# Protein changes in whole day-5 adult Caenorhabditis elegans after rpn-6 RNAi

RPN-6 is a subunit of the lid of the 19S regulatory particle of the 26S proteasome, and it is needed for the lid to assemble. Adult hermaphrodites were fed bacteria expressing double-stranded RNA against rpn-6, or an empty vector as the control, from the start of adulthood. The worms were kept on 5-fluoro-2′-deoxyuridine to prevent progeny and collected whole on day 5. Proteins that rise when the proteasome is impaired are candidate proteasomal substrates, such as the intestinal intermediate filament IFB-2.

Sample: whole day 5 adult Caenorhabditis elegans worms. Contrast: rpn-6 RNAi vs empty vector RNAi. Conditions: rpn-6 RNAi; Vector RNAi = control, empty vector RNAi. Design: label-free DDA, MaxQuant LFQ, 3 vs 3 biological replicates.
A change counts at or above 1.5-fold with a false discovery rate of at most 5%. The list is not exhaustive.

Of 743 proteins tested, 84 were higher and 98 lower in “rpn-6 RNAi” than in “Vector RNAi”.

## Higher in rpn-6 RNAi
CELE_ZC247.1, 63 kDa sperm flagellar membrane protein — 4.4×, 3/3 agree, q=0.01
dnj-12, DNaJ domain (Prokaryotic heat shock protein) — 3.9×, 3/3 agree, q=0.008
ftn-1, Ferritin — 2.8×, 3/3 agree, q=0.05
CELE_T28D6.6, Developmentally-regulated GTP-binding protein 1 — 2.6×, 3/3 agree, q=0.004
rps-8, Small ribosomal subunit protein eS8 — 2.6×, 3/3 agree, q=0.03
chch-3, MICOS complex subunit MIC19 — 2.5×, 3/3 agree, q=0.03
ccar-1, SAP domain-containing ribonucleoprotein — 2.5×, 3/3 agree, q=0.008
ifb-2, Intermediate filament protein ifb-2 — 2.3×, 3/3 agree, q=0.003
aldo-1, Fructose-bisphosphate aldolase 1 — 2.3×, 3/3 agree, q=0.004
cey-3, CSD domain-containing protein — 2.3×, 3/3 agree, q=0.005
ned-8, Ubiquitin-like protein NEDD8 — 2.2×, 3/3 agree, q=0.007
enol-1, Enolase — 2.1×, 3/3 agree, q=0.005
C16A3.5, NADH dehydrogenase [ubiquinone] 1 beta subcomplex subunit 9 — 2×, 3/3 agree, q=0.02
asp-4, Aspartic protease 4 — 2×, 3/3 agree, q=0.03
atp-5, ATP synthase subunit d, mitochondrial — 2×, 3/3 agree, q=0.007
icl-1, Bifunctional glyoxylate cycle protein — 2×, 3/3 agree, q=0.005
ran-3, Regulator of chromosome condensation — 2×, 3/3 agree, q=0.01
gcn-1, TOG domain-containing protein — 1.9×, 3/3 agree, q=0.007
deb-1, Vinculin — 1.9×, 3/3 agree, q=0.01
atp-2, ATP synthase subunit beta, mitochondrial — 1.9×, 3/3 agree, q=0.02
hip-1, STI1 domain-containing protein — 1.8×, 3/3 agree, q=0.03
hsp-3, Heat shock 70 kDa protein C — 1.8×, 3/3 agree, q=0.01
alh-1, Aldehyde dehydrogenase domain-containing protein — 1.8×, 3/3 agree, q=0.009
gpd-3/gpd-2, Glyceraldehyde-3-phosphate dehydrogenase 3 — 1.8×, 3/3 agree, q=0.04
CELE_W10C8.5, arginine kinase — 1.8×, 3/3 agree, q=0.01
ndub-8, NADH dehydrogenase [ubiquinone] 1 beta subcomplex subunit 8, mitochondrial — 1.8×, 3/3 agree, q=0.03
idh-2, Isocitrate dehydrogenase — 1.8×, 3/3 agree, q=0.03
let-805, Fibronectin type-III domain-containing protein — 1.7×, 3/3 agree, q=0.02
syf-2, Pre-mRNA-splicing factor syf-2 — 1.7×, 3/3 agree, q=0.01
irg-7, Protein irg-7 — 1.7×, 3/3 agree, q=0.03
nex-1, Annexin — 1.7×, 3/3 agree, q=0.03
idha-1, Probable isocitrate dehydrogenase [NAD] subunit alpha, mitochondrial — 1.7×, 3/3 agree, q=0.03
tufm-1, Elongation factor Tu, mitochondrial — 1.7×, 3/3 agree, q=0.04
pck-2, Phosphoenolpyruvate carboxykinase [GTP] — 1.6×, 3/3 agree, q=0.02
CELE_ZK813.3, FIP (Fungus-Induced Protein) Related — 1.6×, 3/3 agree, q=0.01
ifp-1, Intermediate filament protein ifp-1 — 1.6×, 3/3 agree, q=0.02
fubl-1, K Homology domain-containing protein — 1.6×, 3/3 agree, q=0.02
acs-11, Fatty Acid CoA Synthetase family — 1.6×, 3/3 agree, q=0.02
rpt-5, 26S protease regulatory subunit 6A — 1.6×, 3/3 agree, q=0.01
hsp-25, SHSP domain-containing protein — 1.6×, 3/3 agree, q=0.009
nduf-11, Complex I-B14.7 — 1.6×, 3/3 agree, q=0.02
cuc-1, Copper transport protein ATOX1 — 1.5×, 3/3 agree, q=0.03
pyp-1, Inorganic pyrophosphatase 1 — 1.5×, 3/3 agree, q=0.01
ech-1.2, Trifunctional enzyme subunit alpha, mitochondrial — 1.5×, 3/3 agree, q=0.03
nucl-1, Nucleolin homolog 1 — 1.5×, 3/3 agree, q=0.05
aco-2, Probable aconitate hydratase, mitochondrial — 1.5×, 3/3 agree, q=0.009

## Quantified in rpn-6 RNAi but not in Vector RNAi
rpl-23, Large ribosomal subunit protein uL14 — 3/3 replicates
hsp-16.1, Heat shock protein Hsp-16.1/Hsp-16.11 — 3/3 replicates
rpl-35, Large ribosomal subunit protein uL29 — 3/3 replicates
unc-60, Actin-depolymerizing factor 2, isoform c — 3/3 replicates
asg-2/asg-1, Probable ATP synthase subunit g 2, mitochondrial — 3/3 replicates
ndua-2, NADH dehydrogenase [ubiquinone] 1 alpha subcomplex subunit 2 — 3/3 replicates
dlst-1, Dihydrolipoyllysine-residue succinyltransferase component of 2-oxoglutarate dehydrogenase complex, mitochondrial — 3/3 replicates
ule-5, Uterine Lumin Expressed/locailized — 3/3 replicates
lpd-9, LiPid Depleted — 3/3 replicates
fib-1, rRNA 2'-O-methyltransferase fibrillarin — 3/3 replicates
cyn-3, Peptidyl-prolyl cis-trans isomerase 3 — 3/3 replicates
best-14, Bestrophin homolog 14 — 3/3 replicates
C24A3.2, Neuropeptide-like peptide 36 — 3/3 replicates
gpd-4/gpd-1, Glyceraldehyde-3-phosphate dehydrogenase 4 — 3/3 replicates
rsu-1, Ras suppressor protein 1 — 3/3 replicates
uaf-2, Splicing factor U2AF 35 kDa subunit — 3/3 replicates
cox-6A, Cytochrome c oxidase subunit 6A, mitochondrial — 3/3 replicates
ttr-5, Transthyretin-like protein 5 — 3/3 replicates
sbds-1, Ribosome maturation protein SBDS — 3/3 replicates
rpl-15, Large ribosomal subunit protein eL15 — 3/3 replicates
pbs-7, Proteasome subunit beta — 3/3 replicates
d1054.10, DUF1525 domain-containing protein — 3/3 replicates
mog-2, Probable U2 small nuclear ribonucleoprotein A' — 3/3 replicates
sds-22, Protein phosphatase 1 regulatory subunit SDS22 homolog — 3/3 replicates
dyrb-1, Dynein light chain roadblock — 3/3 replicates
nol-14, Nucleolar protein 14 — 3/3 replicates
cdap-2, SH3 domain-containing protein — 3/3 replicates
CELE_F53H1.4, PHD-type domain-containing protein — 3/3 replicates
tiar-1, Cytotoxic granule-associated RNA binding protein tiar-1 — 3/3 replicates
nuo-4, NADH dehydrogenase [ubiquinone] 1 alpha subcomplex subunit 10, mitochondrial — 3/3 replicates
rps-17, Small ribosomal subunit protein eS17 — 3/3 replicates
perm-2, Secreted protein — 3/3 replicates
F23B12.7, Uncharacterized protein F23B12.7 — 3/3 replicates
unc-18, Acetylcholine regulator unc-18 — 3/3 replicates
ubxn-1, UBX domain-containing protein 1 — 3/3 replicates
alh-4, Aldehyde dehydrogenase — 3/3 replicates
rabn-5, FYVE-type domain-containing protein — 3/3 replicates
alx-1, Apoptosis-linked gene 2-interacting protein X 1 — 3/3 replicates

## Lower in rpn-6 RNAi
lbp-6, Fatty acid-binding protein homolog 6 — 3.4×, 2/2 agree, q=0.007
dlc-1, Dynein light chain 1, cytoplasmic — 3.3×, 2/2 agree, q=0.02
cytb-5.1, Cytochrome b5 — 2.9×, 2/2 agree, q=0.005
kynu-1, Kynureninase — 2.7×, 3/3 agree, q=0.004
hmr-1, Cadherin-related hmr-1 — 2.4×, 3/3 agree, q=0.007
marb-1, Isochorismatase domain-containing protein 1 — 2.3×, 3/3 agree, q=0.007
rps-15a, Ribosomal Protein, Small subunit — 2.3×, 3/3 agree, q=0.02
icd-1, Transcription factor BTF3 homolog — 2.1×, 3/3 agree, q=0.005
far-1, Fatty-acid and retinol-binding protein 1 — 2.1×, 3/3 agree, q=0.007
cyc-2.1, Cytochrome c 2.1 — 2.1×, 3/3 agree, q=0.003
cpr-4, Cathepsin B-like cysteine proteinase 4 — 2×, 3/3 agree, q=0.007
CELE_Y49E10.18, Fungal lipase-type domain-containing protein — 2×, 2/2 agree, q=0.02
F08B12.4, Uncharacterized protein F08B12.4 — 2×, 3/3 agree, q=0.006
rpl-21, Large ribosomal subunit protein eL21 — 2×, 3/3 agree, q=0.007
CELE_F55B11.2, DUF19 domain-containing protein — 2×, 3/3 agree, q=0.005
rpn-9, 26S proteasome non-ATPase regulatory subunit 13 — 2×, 3/3 agree, q=0.008
rpl-19, Large ribosomal subunit protein eL19 — 2×, 3/3 agree, q=0.006
cec-5, Chromo domain-containing protein — 2×, 3/3 agree, q=0.05
tth-1, Thymosin beta — 1.9×, 3/3 agree, q=0.02
eef-1B.2, Probable elongation factor 1-beta/1-delta 2 — 1.9×, 3/3 agree, q=0.007
copb-2, Probable coatomer subunit beta' — 1.9×, 2/2 agree, q=0.02
ilys-5, lysozyme — 1.9×, 3/3 agree, q=0.007
far-6, Fatty-acid and retinol-binding protein 1 — 1.9×, 2/2 agree, q=0.02
sams-1/sams-5/sams-4, Probable S-adenosylmethionine synthase 1 — 1.9×, 3/3 agree, q=0.01
dpf-2, Dipeptidyl peptidase family member 2 — 1.9×, 2/2 agree, q=0.03
dct-16, DAF-16/FOXO Controlled, germline Tumor affecting — 1.8×, 3/3 agree, q=0.02
szy-2, Protein phosphatase inhibitor 2 — 1.8×, 3/3 agree, q=0.02
vit-4, Vitellogenin-4 — 1.8×, 3/3 agree, q=0.01
srlf-7, SXP/RAL-2 family protein Ani s 5-like cation-binding domain-containing protein — 1.8×, 3/3 agree, q=0.007
hrg-11.2, C-type LECtin — 1.8×, 3/3 agree, q=0.008
dars-1, Aspartate--tRNA ligase, cytoplasmic — 1.8×, 3/3 agree, q=0.02
snr-7, Probable small nuclear ribonucleoprotein G — 1.8×, 3/3 agree, q=0.02
rnr-2, Ribonucleoside-diphosphate reductase small chain — 1.8×, 3/3 agree, q=0.009
lbp-1, Fatty acid-binding protein homolog 1 — 1.8×, 2/2 agree, q=0.03
smo-1, Small ubiquitin-related modifier — 1.7×, 3/3 agree, q=0.007
CELE_T10G3.3, Abnormal cell migration protein 18-like fibronectin type I domain-containing protein — 1.7×, 3/3 agree, q=0.02
iff-1, Eukaryotic translation initiation factor 5A-1 — 1.7×, 3/3 agree, q=0.008
mtss-1, Single-stranded DNA-binding protein, mitochondrial — 1.7×, 3/3 agree, q=0.04
ant-1.1, ADP/ATP translocase — 1.7×, 3/3 agree, q=0.009
T28D9.1, Uncharacterized protein T28D9.1 — 1.7×, 3/3 agree, q=0.02
CELE_F45D11.15, B30.2/SPRY domain-containing protein — 1.7×, 3/3 agree, q=0.05
egl-45, Eukaryotic translation initiation factor 3 subunit A — 1.7×, 3/3 agree, q=0.03
rab-11.1, Ras-related protein rab-11.1 — 1.6×, 3/3 agree, q=0.01
vit-5, Vitellogenin-5 — 1.6×, 3/3 agree, q=0.006
attf-2, AT hook Transcription Factor family — 1.6×, 3/3 agree, q=0.03
gsto-1, Glutathione transferase omega-1 — 1.6×, 2/2 agree, q=0.03
CELE_Y73E7A.1, Coiled-coil domain-containing protein — 1.6×, 3/3 agree, q=0.04
ttr-17, Transthyretin-like family protein — 1.6×, 3/3 agree, q=0.03
far-3, Fatty-acid and retinol-binding protein 1 — 1.6×, 3/3 agree, q=0.03
aldo-2, Fructose-bisphosphate aldolase 2 — 1.5×, 3/3 agree, q=0.03
sap-49, Splicing factor 3B subunit 4 — 1.5×, 3/3 agree, q=0.03
rps-2, Small ribosomal subunit protein uS5 — 1.5×, 3/3 agree, q=0.03
C39D10.7, Chitin-binding type-2 domain-containing protein — 1.5×, 3/3 agree, q=0.03
ribo-1, Dolichyl-diphosphooligosaccharide--protein glycosyltransferase subunit 1 — 1.5×, 3/3 agree, q=0.04

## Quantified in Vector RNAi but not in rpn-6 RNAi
rplp-0, Large ribosomal subunit protein uL10 — 3/3 replicates
ttr-18, Transthyretin-like family protein — 3/3 replicates
cpi-1, Cystatin cpi-1 — 3/3 replicates
cht-3, Chitinase-like protein C25A8.4 — 3/3 replicates
CELE_T01D3.6, IgGFc-binding protein-like — 3/3 replicates
CELE_D1086.3, T20D4.11-like domain-containing protein — 3/3 replicates
ndua-12, Probable NADH dehydrogenase [ubiquinone] 1 alpha subcomplex subunit 12 — 3/3 replicates
del-6, Amiloride-sensitive sodium channel — 3/3 replicates
C15H9.9, Protein sleepless — 3/3 replicates
ifg-1, MIF4G domain-containing protein — 3/3 replicates
rpn-5, PCI domain-containing protein — 3/3 replicates
hcp-1, HoloCentric chromosome binding Protein — 3/3 replicates
sec-61 — 3/3 replicates
lect-2, Leukocyte cell-derived chemotaxin-2 homolog — 3/3 replicates
CELE_K11D12.7, BPTI/Kunitz inhibitor domain-containing protein — 3/3 replicates
y62h9a.4, DUF4362 domain-containing protein — 3/3 replicates
mcm-5, DNA replication licensing factor mcm-5 — 3/3 replicates
dhc-1, Dynein heavy chain, cytoplasmic — 3/3 replicates
CELE_Y32F6B.1, Solute carrier organic anion transporter family member — 3/3 replicates
C45B2.2, Neuropeptide-Like Protein — 3/3 replicates
ilys-3, Invertebrate-type lysozyme 3 — 3/3 replicates
R09H10.3, Probable 5-hydroxyisourate hydrolase R09H10.3 — 3/3 replicates
T19C3.3, Uncharacterized protein T19C3.3 — 3/3 replicates
cyn-16, Spliceosome-associated protein CWC27 homolog — 3/3 replicates
CELE_Y16B4A.2, Carboxypeptidase — 3/3 replicates
CELE_T23E7.2, Aggrecan core protein — 3/3 replicates
ncbp-1, Nuclear cap-binding protein subunit 1 — 3/3 replicates
CELE_Y55F3BR.6, SHSP domain-containing protein — 3/3 replicates
glod-4, Glyoxalase 1 — 3/3 replicates
rnr-1, Ribonucleoside-diphosphate reductase large subunit — 3/3 replicates
CELE_F41E6.12, DUF19 domain-containing protein — 3/3 replicates
cpi-2, Cystatin cpi-2 — 3/3 replicates
cgh-1, ATP-dependent RNA helicase cgh-1 — 3/3 replicates
spd-5, Spindle-defective protein 5 — 3/3 replicates
C38C10.2, Uncharacterized transporter slc-17.2 — 3/3 replicates
CELE_M57.2, Geranylgeranyl transferase type-2 subunit alpha — 3/3 replicates
unc-116, Kinesin heavy chain — 3/3 replicates
hars-1, Histidine--tRNA ligase — 3/3 replicates
CELE_T19D12.2, VWFA domain-containing protein — 3/3 replicates
grwd-1, Glutamate-rich WD repeat-containing protein 1 — 3/3 replicates
T23D8.3, Protein LTV1 homolog — 3/3 replicates
cas-1, Adenylyl cyclase-associated protein — 3/3 replicates
C39E9.12, SAP domain-containing protein — 3/3 replicates
G5EEK2 — 3/3 replicates

Chaperones including HSP-16.1, DNJ-12 and HSP-3 rise after the knockdown, as does the intermediate filament IFB-2, which is consistent with a proteotoxic stress response and impaired breakdown of proteasome substrates. The lid subunit RPN-9 falls and RPN-5 was not detected in knockdown worms, which fits with unassembled lid subunits becoming unstable. Whole animals were analysed, so changes in different tissues are mixed together.